Title: Bos taurus YTHDF2 (YTH domain-containing family protein 2) [Q0VCZ3]

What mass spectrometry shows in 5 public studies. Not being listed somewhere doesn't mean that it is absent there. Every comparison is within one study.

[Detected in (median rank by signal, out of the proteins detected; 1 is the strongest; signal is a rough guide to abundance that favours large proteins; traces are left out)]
myoblasts: #820 of 4800 (1 study)
MDBK cells (Bos taurus with Caprine alphaherpesvirus 1): #1100 of 3100 (1 study)
MDBK cells: #1200 of 3100 (1 study)
granulosa cells: #1600 of 4100 (1 study)
blastocyst: #1600 of 2300 (1 study)
testis: #2500 of 4400 (1 study)

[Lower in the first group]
primary bovine myoblast lines derived from skeletal muscle and expanded in culture; conventional differentiation medium vs undifferentiated myoblasts in myoblast medium: 2-fold (n=2)